Cathepsin B (Q6LAF9) in Homo sapiens

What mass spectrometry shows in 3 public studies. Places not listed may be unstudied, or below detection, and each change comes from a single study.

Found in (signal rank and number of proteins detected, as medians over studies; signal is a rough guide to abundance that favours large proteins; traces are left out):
macrophages; no. 1100 of 3900 (1 study)

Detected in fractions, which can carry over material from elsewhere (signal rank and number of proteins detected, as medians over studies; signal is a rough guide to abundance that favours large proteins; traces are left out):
A549 cells, late endosomes (Homo sapiens with Influenza A virus); no. 960 of 7200 (1 study)

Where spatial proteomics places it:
lysosome; HEK293 cells

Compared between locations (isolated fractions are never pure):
late vs early endosomes, infected without amphotericin B [Homo sapiens A549 cells]: 4.7× higher (n=3)